GOLGA4, Golgin A4, Sus scrofa

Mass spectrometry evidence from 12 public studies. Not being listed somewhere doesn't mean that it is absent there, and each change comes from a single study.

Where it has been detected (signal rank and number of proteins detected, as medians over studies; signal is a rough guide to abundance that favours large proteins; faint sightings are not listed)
ileal contents	no. 78 of 270 (1 study)
endometrium	no. 640 of 5100 (1 study)
anterior pituitary cells	no. 750 of 6400 (1 study)
left ventricle	no. 1200 of 5000 (1 study)
right ventricle	no. 1300 of 5000 (1 study)
left atrium	no. 1400 of 5200 (1 study)
right atrium	no. 1500 of 5200 (1 study)
pituitary gland	no. 2500 of 6400 (1 study)
pancreatic ductal organoids	no. 2800 of 8300 (1 study)
heart left ventricle	no. 1900 of 3500 (1 study)
pancreas	no. 2600 of 6500 (2 studies, 2600 to 2700)
cecum	no. 2100 of 3500 (1 study)
ileum	no. 2100 of 3300 (1 study)
granulosa cells	no. 2400 of 4300 (1 study)
distal colon	no. 2200 of 3200 (1 study)
liver	no. 3700 of 5600 (1 study)